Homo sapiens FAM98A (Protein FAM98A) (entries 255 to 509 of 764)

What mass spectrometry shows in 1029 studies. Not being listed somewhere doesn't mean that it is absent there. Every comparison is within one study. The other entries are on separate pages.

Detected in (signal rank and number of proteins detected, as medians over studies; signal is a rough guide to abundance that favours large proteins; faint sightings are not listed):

  internal thoracic artery endothelial cells — no. 1500 of 3000 (1 study)
  mammary xenograft tumor (Homo sapiens with Mus musculus) — no. 2500 of 8100 (1 study)
  DU145 cells — no. 2200 of 6200 (2 studies, 890 to 3500)
  MDA-MB-231-LM2 cells — no. 2100 of 5600 (1 study)
  liver metastasis — no. 2400 of 7000 (1 study)
  astrocytes — no. 2000 of 4800 (2 studies, 1600 to 2300)
  tumor — no. 2200 of 6200 (1 study)
  MIA PaCa-2 cells — no. 2200 of 6100 (9 studies, middle half 2000 to 2700)
  HCT-15 cells — no. 2100 of 5400 (1 study)
  SW620 cells — no. 2300 of 6700 (4 studies, 2000 to 4100)
  SK-N-BE(2) cells (Homo sapiens with Human alphaherpesvirus 3) — no. 2100 of 5600 (1 study)
  OKF6/TERT1 cells — no. 1800 of 4100 (1 study)
  pheochromocytoma cells — no. 1700 of 3600 (1 study)
  B-ALL cells — no. 1200 of 1800 (1 study)
  renal proximal tubular epithelial cells — no. 2500 of 7500 (1 study)
  iPSC-derived cardiomyocytes — no. 2200 of 6100 (6 studies, 1300 to 3600)
  Huh7 cells (Homo sapiens with Severe acute respiratory syndrome coronavirus 2) — no. 2200 of 5900 (2 studies, 990 to 3400)
  bladder cancer cell lines — no. 2000 of 4900 (1 study)
  oocytes — no. 1200 of 1900 (1 study)
  MNT-1 cells — no. 2200 of 5800 (2 studies, 2000 to 2400)
  HCT116 cells — no. 2100 of 5600 (30 studies, middle half 1800 to 2800)
  BT-20 cells — no. 2200 of 6000 (2 studies, 2200 to 2300)
  RPE1 cells — no. 1800 of 3800 (4 studies, 1400 to 2600)
  A673 cells — no. 2200 of 5900 (2 studies, 1700 to 2700)
  myocardium — no. 2200 of 6000 (1 study)
  MCF-7 cells — no. 2100 of 5200 (26 studies, middle half 1700 to 2500)
  H1299 cells — no. 2500 of 7300 (3 studies, 1700 to 5100)
  osteosarcoma cells — no. 2400 of 7100 (1 study)
  luminal progenitor cells — no. 2200 of 5800 (1 study)
  HD-MB03 cells — no. 1900 of 4300 (2 studies, 1400 to 2400)
  HBEC3-KT cells — no. 2000 of 4600 (1 study)
  RCC4 cells — no. 2300 of 6300 (1 study)
  U1 cells (Homo sapiens with Human immunodeficiency virus 1) — no. 2300 of 6400 (1 study)
  AMO-1 cells — no. 2100 of 5300 (1 study)
  WI-38 cells — no. 1500 of 2500 (1 study)
  HT-29 cells — no. 2500 of 7500 (5 studies, 1600 to 2900)
  limbal epithelial stem cells — no. 1900 of 4100 (1 study)
  T24 cells — no. 1900 of 4400 (4 studies, 440 to 2600)
  MelJuSo cells — no. 2100 of 5000 (2 studies, 1900 to 2300)
  OCI-Ly1 cells — no. 2600 of 7900 (1 study)
  UM-UC-3 cells — no. 1900 of 4100 (2 studies)
  LM3 cells — no. 2100 of 5300 (1 study)
  pancreas — no. 2300 of 6200 (3 studies, 2200 to 3900)
  SK-HEP-1 cells — no. 1800 of 3600 (1 study)
  A549-hACE2 cells — no. 2400 of 6700 (1 study)
  keratinocytes — no. 1900 of 4200 (3 studies, 1300 to 2000)
  colorectal adenoma — no. 2300 of 6300 (2 studies, 2000 to 2700)
  MO3.13 cells — no. 1700 of 3200 (1 study)
  heart — no. 2000 of 4300 (2 studies, 1700 to 2200)
  1411H cells — no. 1400 of 2100 (1 study)
  MD55A3 cells — no. 2600 of 7700 (1 study)
  T cells — no. 1900 of 4000 (5 studies, 1600 to 2200)
  KYSE-270 cells — no. 2700 of 8300 (1 study)
  CD4+ T cells — no. 2600 of 7700 (2 studies, 2200 to 3000)
  A549-hACE2 cells (Homo sapiens with Severe acute respiratory syndrome coronavirus 2) — no. 2500 of 6700 (1 study)
  OV81.2 cells — no. 2600 of 7200 (1 study)
  LNCaP cells — no. 2400 of 6100 (6 studies, 1400 to 3000)
  HT-1080 cells — no. 2100 of 5000 (5 studies, 1400 to 3800)
  HFFF2 cells — no. 2500 of 6700 (1 study)
  U937 cells — no. 2200 of 5400 (6 studies, 1400 to 2800)
  bile duct — no. 2100 of 4600 (1 study)
  ChiPS4 cells — no. 1900 of 3900 (1 study)
  ReN-derived astrocytes — no. 1500 of 2300 (1 study)
  T2 cells — no. 2100 of 4700 (1 study)
  ABC-1 cells — no. 1800 of 3300 (1 study)
  olfactory neuroepithelial cells — no. 1700 of 2900 (1 study)
  BT-549 cells — no. 2400 of 5900 (4 studies, 2100 to 4700)
  NCI-H1568 cells — no. 2600 of 7200 (1 study)
  white matter — no. 2200 of 5200 (2 studies, 2000 to 2400)
  DKFZ-BT40 cells — no. 2300 of 5600 (1 study)
  WM-266-4 cells — no. 1500 of 2500 (1 study)
  tonsil — no. 2200 of 5000 (1 study)
  BT-474 cells — no. 2400 of 5800 (4 studies, 1600 to 2700)
  perirhinal cortex — no. 2200 of 4900 (1 study)
  K029A cells — no. 2500 of 6600 (1 study)
  A2780 cells — no. 2700 of 7600 (2 studies, 2400 to 3000)
  medulloblastoma — no. 2700 of 7700 (2 studies, 1800 to 3700)
  SKOV3-IP1 cells — no. 2500 of 6300 (1 study)
  SH-SY5Y cells — no. 2700 of 7500 (12 studies, middle half 2400 to 3200)
  SW480 cells — no. 2600 of 6700 (8 studies, middle half 2100 to 2800)
  MM.1S cells — no. 2400 of 5900 (7 studies, 1900 to 3900)
  A375 cells — no. 2400 of 6000 (12 studies, middle half 2100 to 2800)
  DKFZ-BT66 cells — no. 2400 of 5700 (1 study)
  adrenal gland — no. 2500 of 6300 (3 studies, 2000 to 4000)
  left atrium — no. 2300 of 5300 (1 study)
  gastric cancer cell lines — no. 2700 of 7500 (1 study)
  HFFF-TERT fibroblasts (Homo sapiens with human cytomegalovirus) — no. 2400 of 5800 (1 study)
  pancreatic tumor — no. 2900 of 8200 (2 studies, 2600 to 3200)
  hippocampus — no. 2100 of 4200 (3 studies, 1800 to 2200)
  SW48 cells — no. 1900 of 3400 (1 study)
  brain — no. 2300 of 5100 (3 studies, 1800 to 3300)
  hematopoietic stem cells — no. 1900 of 3500 (1 study)
  BT12 cells — no. 1600 of 2400 (1 study)
  triple-negative breast cancer cells — no. 1500 of 2300 (1 study)
  NCH82 cells — no. 1600 of 2600 (1 study)
  HFF-1 cells (Homo sapiens with Monkeypox virus) — no. 1800 of 3000 (1 study)
  cerebral organoids — no. 2600 of 6500 (6 studies, 2200 to 4100)
  cardiac microtissue — no. 1900 of 3300 (1 study)
  MDA-MB-231 cells — no. 2200 of 4800 (30 studies, middle half 2000 to 2800)
  MOLT-16 cells — no. 1900 of 3400 (1 study)
  peripheral blood mononuclear cells — no. 2500 of 5900 (3 studies, 2500 to 4000)
  AML cells — no. 2500 of 5800 (4 studies, 1700 to 3600)
  pericytes — no. 2600 of 6500 (1 study)
  liver spheroids — no. 2500 of 5900 (1 study)
  skeletal muscle — no. 1800 of 3200 (7 studies, 1300 to 3200)
  cerebral cortex — no. 2500 of 5600 (3 studies, 1700 to 3200)
  HepAD38 cells — no. 2200 of 4400 (1 study)
  HPAF-II cells — no. 1900 of 3400 (2 studies, 1300 to 2600)
  NLF cells — no. 2000 of 3600 (1 study)
  KBM-7 cells — no. 2900 of 7500 (1 study)
  esophagus — no. 2600 of 6000 (1 study)
  prostate tumor orthograft (Homo sapiens with Mus musculus) — no. 1700 of 2700 (1 study)
  Huh7 cells — no. 2900 of 7400 (9 studies, middle half 2100 to 3400)
  urothelial cells — no. 2900 of 7500 (1 study)
  PEO1 cells — no. 2600 of 6300 (1 study)
  acute myeloid leukemia cells — no. 2200 of 4300 (1 study)
  articular chondrocytes — no. 2800 of 7200 (1 study)
  lung adenocarcinoma cells — no. 2800 of 7100 (2 studies, 1500 to 4100)
  A431/CCKBR cells — no. 2000 of 3500 (1 study)
  293T cells — no. 2500 of 5400 (2 studies, 1800 to 3100)
  OVCAR-8 cells — no. 2600 of 6000 (3 studies, 1300 to 3200)
  WPMY-1 cells — no. 1900 of 3100 (1 study)
  UMRC-2 cells — no. 1700 of 2400 (1 study)
  HPAC cells — no. 2700 of 6100 (1 study)
  NCI-H292 cells — no. 2600 of 6000 (1 study)
  soleus muscle — no. 2300 of 4700 (2 studies, 2300 to 2400)
  prostate cancer organoids — no. 2900 of 7100 (1 study)
  ES-2 cells — no. 2400 of 4800 (1 study)
  pericytes (Homo sapiens with Human immunodeficiency virus 1 with Severe acute respiratory syndrome coronavirus 2) — no. 2800 of 6500 (1 study)
  Panc-1 cells — no. 2800 of 6600 (5 studies, 2100 to 3300)
  PEER cells — no. 2000 of 3400 (1 study)
  MV4-11 cells — no. 2800 of 6700 (5 studies, 1700 to 3900)
  OV231 cells — no. 2900 of 7200 (1 study)
  lung tumor — no. 2800 of 6600 (3 studies, 1500 to 2800)
  patient-derived glioblastoma cells — no. 2200 of 4100 (1 study)
  imBMEP-A cells — no. 2000 of 3500 (1 study)
  THP-1 cells (Homo sapiens with Semliki Forest virus) — no. 2400 of 4900 (1 study)
  LNCaP AI cells — no. 2800 of 6700 (1 study)
  ovarian carcinoma — no. 2300 of 4400 (1 study)
  LGG275 astrocytoma cells — no. 2500 of 5300 (1 study)
  THP-1 macrophages — no. 2500 of 5200 (6 studies, 1900 to 3200)
  HEL92.1.7 cells — no. 2700 of 5800 (1 study)
  craniopharyngioma — no. 2100 of 3600 (1 study)
  astrocytes (Homo sapiens with Severe acute respiratory syndrome coronavirus 2) — no. 2600 of 5600 (1 study)
  dermal microvascular endothelial cells — no. 2900 of 6700 (2 studies, 1500 to 4200)
  HEK293T cells (Homo sapiens with Severe acute respiratory syndrome coronavirus 2) — no. 2500 of 5200 (1 study)
  hepatocytes — no. 2200 of 4100 (5 studies, 2000 to 2500)
  pericytes (Homo sapiens with Severe acute respiratory syndrome coronavirus 2) — no. 2800 of 6500 (1 study)
  BT40 cells — no. 2400 of 4600 (1 study)
  temporal cortex — no. 2600 of 5300 (1 study)
  urothelial cells (Homo sapiens with BK polyomavirus) — no. 3100 of 7500 (1 study)
  H441 cells — no. 3100 of 7700 (2 studies, 2500 to 3800)
  Caco-2 cells (Homo sapiens with Severe acute respiratory syndrome coronavirus 2) — no. 2500 of 5100 (4 studies, 1700 to 3200)
  astrocytes (Homo sapiens with Human immunodeficiency virus 1 with Severe acute respiratory syndrome coronavirus 2) — no. 2700 of 5600 (1 study)
  Calu-3 cells (Homo sapiens with Severe acute respiratory syndrome coronavirus 2) — no. 3100 of 7400 (4 studies, 2500 to 3300)
  ovarian tumor — no. 3100 of 7300 (3 studies, 3000 to 3200)
  right atrium — no. 2600 of 5200 (2 studies, 2400 to 2700)
  P12-ICHIKAWA cells — no. 2100 of 3300 (1 study)
  SK-N-SH cells (Homo sapiens with West Nile virus) — no. 2000 of 3200 (1 study)
  frontal lobe — no. 2000 of 3000 (1 study)
  diffuse intrinsic pontine glioma cells — no. 2100 of 3300 (1 study)
  SK-N-SH cells (Homo sapiens with Japanese encephalitis virus) — no. 2000 of 3200 (1 study)
  platelets — no. 2100 of 3500 (3 studies, 980 to 2300)
  granulosa cells — no. 2400 of 4600 (3 studies, 1800 to 2700)
  dentate gyrus — no. 2500 of 4900 (1 study)
  differentiated neural progenitor cells — no. 2800 of 5900 (1 study)
  MCF7-TR cells — no. 2000 of 3100 (1 study)
  SF188 cells — no. 1900 of 2800 (1 study)
  RH36 cells — no. 2400 of 4300 (1 study)
  293T cells (Homo sapiens with Severe acute respiratory syndrome coronavirus 2) — no. 3100 of 7600 (1 study)
  CD8+ T cells — no. 2000 of 2900 (1 study)
  giant cell tumor of bone cells — no. 3000 of 7000 (1 study)
  coronary artery smooth muscle cells — no. 2200 of 3600 (2 studies, 2100 to 2300)
  PL-21 cells — no. 2800 of 5700 (1 study)
  22Rv1 cells — no. 2700 of 5600 (6 studies, 2300 to 3000)
  LS1034 cells — no. 3200 of 7900 (1 study)
  Jurkat cells — no. 2900 of 6500 (13 studies, middle half 2200 to 3400)
  colon mucosa — no. 2600 of 4900 (1 study)
  hippocampal graft (Homo sapiens with Mus musculus) — no. 3200 of 7600 (1 study)
  pancreatic neuroendocrine neoplasm — no. 3000 of 7000 (1 study)
  SD-1 cells — no. 2800 of 5700 (1 study)
  IGROV1 cells — no. 2600 of 5200 (1 study)
  Panc 10.05 cells — no. 2700 of 5500 (1 study)
  SW1990 cells — no. 3100 of 7000 (1 study)
  oral squamous cell carcinoma — no. 2500 of 4600 (1 study)
  dorsolateral prefrontal cortex — no. 2000 of 2800 (1 study)
  breast tumor — no. 2500 of 4600 (3 studies, 1900 to 3000)
  KG-1 cells — no. 2900 of 6000 (1 study)
  cardiac organoids — no. 2600 of 5000 (2 studies, 2000 to 3200)
  bone marrow plasma cells — no. 2600 of 4900 (2 studies, 1200 to 4100)
  HSMM-C3 cells — no. 2400 of 4100 (1 study)
  sensorimotor cortex — no. 2100 of 3200 (1 study)
  THP-1 cells — no. 2600 of 4800 (10 studies, middle half 2400 to 3000)
  microglia — no. 3200 of 7200 (1 study)
  brainstem — no. 2400 of 4000 (1 study)
  urothelial tumoroids — no. 2300 of 3800 (1 study)
  KURAMOCHI cells — no. 2700 of 5100 (1 study)
  Calu-3 cells — no. 3200 of 7400 (2 studies, 3100 to 3400)
  placental villi — no. 2100 of 3200 (1 study)
  melanoma — no. 3200 of 7300 (3 studies, 2700 to 4400)
  D283 Med cells — no. 3700 of 9600 (1 study)
  colorectal tumor — no. 3000 of 6100 (3 studies, 2600 to 3800)
  pancreatic tumor epithelium — no. 2100 of 3200 (1 study)
  mature monocyte-derived dendritic cells (Homo sapiens with human herpesvirus 2) — no. 2300 of 3800 (1 study)
  COR-L24 cells — no. 3500 of 8500 (1 study)
  endometrium — no. 2400 of 4000 (1 study)
  H226 cells — no. 2100 of 3100 (1 study)
  SK-OV-3 cells — no. 2700 of 4900 (2 studies, 2300 to 3000)
  H460 cells — no. 3100 of 6500 (1 study)
  memory T cells — no. 2800 of 5500 (1 study)
  UPMM3 cells — no. 2200 of 3200 (1 study)
  skin — no. 2300 of 3700 (3 studies, 2300 to 3600)
  endothelial cells — no. 2500 of 4300 (1 study)
  mobilized peripheral blood CD34+ cells — no. 3500 of 8300 (1 study)
  pelvis bone marrow — no. 2900 of 5500 (1 study)
  thoracic aorta — no. 3200 of 6800 (1 study)
  HCC1937 cells — no. 2500 of 4100 (1 study)
  monocyte-derived mature dendritic cells (Homo sapiens with Human alphaherpesvirus 2) — no. 2400 of 3900 (1 study)
  KM12C cells — no. 3200 of 6800 (1 study)
  glioblastoma tumor — no. 2200 of 3100 (1 study)
  NALM-6 cells — no. 3500 of 8100 (1 study)
  KM12L4a cells — no. 2900 of 5600 (1 study)
  right atrial appendage — no. 2500 of 3900 (1 study)
  143B cells — no. 2600 of 4500 (1 study)
  VCaP cells — no. 3300 of 7100 (1 study)
  leukemic stem/progenitor cells — no. 3500 of 7800 (1 study)
  neuroblastoma cells — no. 2400 of 3800 (1 study)
  activated CD4+ T cells — no. 2300 of 3400 (1 study)
  placental villi (Homo sapiens with Zika virus) — no. 2200 of 3200 (1 study)
  liver — no. 2800 of 4800 (16 studies, middle half 2200 to 3200)
  RERF-LC-KJ cells — no. 2300 of 3300 (1 study)
  Ewing sarcoma xenograft tumors (Homo sapiens with Mus musculus) — no. 3000 of 5600 (1 study)
  SCC13 cells — no. 2600 of 4400 (1 study)
  middle temporal gyrus — no. 2300 of 3200 (1 study)
  substantia nigra — no. 2800 of 5000 (2 studies, 2600 to 3000)
  CCRF-CEM cells — no. 2400 of 3600 (1 study)
  PNT1A cells — no. 2900 of 5300 (1 study)
  pancreatic duct-like organoids — no. 2800 of 5000 (2 studies, 2300 to 3300)
  SK-N-BE(2) cells — no. 3200 of 6600 (2 studies, 2200 to 4200)
  monocyte-derived macrophages — no. 3000 of 5800 (4 studies, 2500 to 4700)
  C3A cells — no. 2400 of 3400 (1 study)
  cultured breast cell line — no. 3400 of 6900 (1 study)
  Huh7 cells (Homo sapiens with MERS coronavirus) — no. 3300 of 6900 (1 study)
  SiHa cells (Homo sapiens with Human papillomavirus type 16) — no. 2500 of 3900 (1 study)
  LM2 cells — no. 3500 of 7400 (1 study)
  Huh7 xenograft tumor (Homo sapiens with Mus musculus) — no. 2700 of 4400 (1 study)
  Mono-Mac-6 cells — no. 3100 of 6000 (1 study)
  RC-K8 cells — no. 3600 of 7800 (1 study)
  paraganglioma — no. 2400 of 3500 (1 study)
  CuFi-5 cells — no. 2500 of 3700 (1 study)
  urothelial tumor cells — no. 2500 of 3700 (1 study)
  C-28/I2 cells — no. 2500 of 3800 (1 study)
  medulloblastoma tumor — no. 3800 of 8300 (1 study)
  iPSC-derived midbrain progenitor cells — no. 3400 of 6700 (1 study)
  iPSC-derived astrocytes (Homo sapiens with JC polyomavirus) — no. 3600 of 7600 (1 study)